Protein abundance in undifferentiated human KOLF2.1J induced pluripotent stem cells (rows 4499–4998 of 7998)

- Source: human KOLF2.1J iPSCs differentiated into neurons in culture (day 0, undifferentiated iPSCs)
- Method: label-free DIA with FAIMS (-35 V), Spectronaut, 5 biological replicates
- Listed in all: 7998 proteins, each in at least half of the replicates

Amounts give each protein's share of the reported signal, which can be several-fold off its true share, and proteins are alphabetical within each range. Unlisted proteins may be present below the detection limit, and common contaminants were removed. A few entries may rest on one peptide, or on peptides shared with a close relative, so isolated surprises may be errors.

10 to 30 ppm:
ABAT; ABCC5; ABHD16A; ACP2; ACYP1; ADNP2; ADSS1; AGAP1; AIP; ALG6; ALG9; ALKBH1; ALKBH3; ALKBH6; ALMS1; ALS2; AMACR; AMMECR1; AMMECR1L; AMPD2; ANAPC2; ANK2; ANTXR1; AP3B2; AP5M1; APOL2.
APPL2; ARHGAP19; ARHGEF4; ARL2; ARPC5L; ASTE1; ATCAY; ATM; ATP6V0D1; ATXN1L; ATXN7L3; AVL9; AXL; B3GAT3; B3GNT7; BAIAP2L1; BCL2L13; BCL9; BCOR; BCS1L; BID; BIRC2; BIVM-ERCC5; BLVRB; BMP2K; BPGM.
BRF1; BRI3; BRIP1; BUB1B; C19orf47; CA14; CAAP1; CAPN7; CCDC106; CCDC12; CCDC50; CCDC51; CCDC88A; CCDC88B; CCDC88C; CCDC97; CCN2; CCNB2; CDC25A; CDIPT; CDK16; CDKN1B; CENPE; CENPK; CEP41; CEP78.
CFAP97; CHAF1B; CHCHD6; CHGA; CHM; CHN1; CHST14; CIC; CLPP; CLSPN; CMPK1; CNNM4; COA3; COA7; COG3; COQ8A; COQ8B; COX6B1; CPT1A; CPZ; CRAT; CRELD2; CROCC; CTBP2; CTDSP2; CUL4B.
CXXC1; CYRIA; DCAF11; DCAF15; DCAKD; DCP1A; DCUN1D3; DDX11L8; DENND11; DENND1A; DIAPH3; DMXL2; DNAJC16; DNAJC21; DPP7; DUS1L; DUSP23; ECD; EFNB1; EHHADH; ELP6; EMC8; ENDOG; EPB41L5; F8A1; FABP7.
FAM193B; FAM83D; FAM8A1; FAM91A1; FAR2; FASTKD1; FASTKD5; FAT1; FHL3; FIRRM; FKRP; FN1; FNDC3A; FNDC3B; FOXJ3; FOXO1; FSAF1; FYTTD1; GCA; GCLC; GCNT2; GHDC; GK; GLI2; GMEB2; GNPAT.
GOPC; GPATCH1; GPBP1L1; GPC3; GPN3; GPRC5B; GRK2; GSTM2; GTF2B; HDDC2; HELZ; HIC2; HOOK2; HOOK3; HS1BP3; ICE2; IFT25; IFT81; IGDCC3; IMPDH1; ING3; ING5/ING4; INO80C; INTS11; INTS6; IRF2BP2.
KANSL1; KANSL3; KAT2A; KBTBD6; KCT2; KDM4C; KDM5C; KDSR; KIF13B; KIF3B; KLF7; KLHDC4; KLHL12; KPTN; LAGE3; LARP1B; LCP1; LDAH; LEO1; LONP2; LRRC14; LRRC8D; LTBP1; MAEA; MAN2B1; MAP2.
MAP3K4; MAZ; MCM10; MCPH1; MCUR1; MED23; MED26; MED4; MEX3C; MEX3D; MFAP2; MFF; MFHAS1; MGRN1; MIA2; MICAL3; MIDEAS; MINK1; MIS18A; MITD1; MMACHC; MMP25; MMTAG2; MND1; MPHOSPH6; MPHOSPH8.
MRI1; MRPL53; MRPL57; MRPS21; MRPS23; MRTFB; MSTO1; MT-ND3; MTERF3; MTPAP; MTX3; MYSM1; N4BP1; N4BP3; NADSYN1; NAV2; NBN; NCBP3; NDFIP1; NDUFAF1; NDUFAF4; NDUFB5; NDUFB7; NDUFS8; NEFM; NEURL4.
NFKBIB; NFRKB; NHEJ1; NIPBL; NIPSNAP2; NISCH; NKAP; NKRF; NME7; NOCT; NOVA1; NPHP3; NSMCE3; NT5C; NUDT15; NUFIP1; ODR4; OFD1; OPLAH; OSBPL2; P4HA1; PACS1; PAN3; PANK1; PARD6G; PARP16.
PARS2; PAXX; PBK; PCDHB9; PDE3B; PDE6D; PDK2; PDZD4; PEAK1; PELI2; PEX1; PFKFB3; PFN2; PHACTR4; PHF23; PHLPP1; PI4K2A; PIAS3; PIBF1; PIK3R2; PIP4P1; PLA2G3; PLBD1; PLCB4; PLCG2; PLCL2.
PLEKHO1; PLSCR1; PMEL; PMS2P11; POLB; POLR1H; POP5; POU3F2; PPOX; PPP1R18; PPP4R4; PREX2; PRKAB1; PRKAG1; PRKCD; PRODH; PRUNE1; PTCD2; PTGES2; PTGFRN; PTRH1; PUS3; PYCR3; QRICH1; RAB12; RAB15.
RAB27A; RAB35; RAB39B; RABGGTB; RABL3; RAD54B; RALGAPA1; RALGAPA2; RAP2B; RASA2; RASSF2; RAVER2; RBBP9; RDH13; REL; REPIN1; RFX7; RHOT1; RIN1; RMDN1; RNASEH2B; RNF220; RPUSD2; RREB1; RSRC2; RYR1.
SACM1L; SAV1; SCNN1A; SDF4; SEC11C; SEMA4D; SETX; SF3A2; SF3B4; SFSWAP; SFXN2; SGF29; SGIP1; SGO2; SHPRH; SIGIRR; SIN3B; SIPA1L1; SLAIN1; SLC12A2; SLC18B1; SLC25A15; SLC27A2; SLC30A1; SLC35A2; SLC36A1.
SLC38A10; SLC38A7; SLC44A2; SLC9A1; SLK; SOCS2; SOWAHC; SOX11; SOX13; SP2; SPC25; SPDL1; SPG11; SPIN2A/SPIN2B; STAM; STK11IP; STX4; STX5; STYX; SUPT3H; SUV39H1; SWAP70; SYP; TAB2; TAF1C; TANGO6.
TAPBP; TARS3; TASOR; TASOR2; TBC1D5; TBCK; TCEA2; TDRD3; TERF1; TERF2IP; TFPI2; TGIF1; TGOLN2; THAP4; THBS1; THNSL1; THOC3; TIAM1; TLE1; TLK2; TMA7; TMED8; TMEM147; TMEM65; TMF1; TMT1B.
TPP1; TPRN; TPST2; TRIM4; TRMT13; TRMU; TSPAN14; TSPYL1; TSTD2; TTC28; TTC38; TTC9C; TUBGCP6; U2AF1; UBAP1; UBE2L6; UBR3; UBXN6; UCK1; UCKL1; UIMC1; ULK1; USP22; USP34; USP44; UST.
UXS1; VAV3; VGF; VPS11; VPS18; VPS39; VPS72; WASF1; WASH6P; WDR45B; WDR73; WDR91; WEE1; WRAP73; WRN; WRNIP1; XRCC3; XYLT2; YAP1; ZBTB2; ZC3H18; ZFC3H1; ZFYVE16; ZMIZ1; ZNF512B; ZNF516.
ZNF521; ZNF579; ZNF608; ZNF644; ZNF649; ZNF830.